TCDM_01139 (Dynein heavy chain), Trypanosoma cruzi [V5BV18]

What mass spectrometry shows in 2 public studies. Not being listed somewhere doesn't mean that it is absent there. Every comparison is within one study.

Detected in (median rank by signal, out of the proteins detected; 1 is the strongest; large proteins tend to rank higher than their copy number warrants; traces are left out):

- cultured cells; rank 720 of 3400 (2 studies, 530 to 900)
- cultured cells (Trypanosoma cruzi with Rattus norvegicus); rank 840 of 3100 (1 study)

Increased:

- metacyclic trypomastigotes vs epimastigotes — Trypanosoma cruzi Sylvio X10 metacyclic trypomastigotes purified from culture vs Trypanosoma cruzi Sylvio X10 epimastigotes from axenic culture — 2.7× (n=4)
- cell-derived trypomastigotes vs epimastigotes — Trypanosoma cruzi Sylvio X10 cell culture-derived trypomastigotes from infected H9-C2 cardiomyocyte cultures vs Trypanosoma cruzi Sylvio X10 epimastigotes from axenic culture — 2.1× (n=4)